## Metabolites identified in raw watercress (Nasturtium officinale) by positive-mode LC-MS/MS

Raw watercress was frozen, extracted with ethanol and profiled by C18 reverse-phase liquid chromatography with tandem mass spectrometry in positive ion mode. Watercress belongs to the cabbage family, whose members store glucosinolates that break down into pungent isothiocyanates when the tissue is damaged. Compound names come from library matching of fragment spectra.

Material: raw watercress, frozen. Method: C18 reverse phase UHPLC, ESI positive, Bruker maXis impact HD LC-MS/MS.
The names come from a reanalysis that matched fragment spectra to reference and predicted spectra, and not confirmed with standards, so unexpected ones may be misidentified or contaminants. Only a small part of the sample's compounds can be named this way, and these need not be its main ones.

* 12-Hydroxyjasmonic acid
* Gluconasturtiin
* Glycerophosphocholine
* Phenylalanine
* Sinapine

Gluconasturtiin, the phenethyl glucosinolate that is characteristic of watercress, was identified, along with sinapine, the choline ester of sinapic acid that is typical of the cabbage family. 12-Hydroxyjasmonic acid is a hydroxylated derivative of the plant hormone jasmonic acid.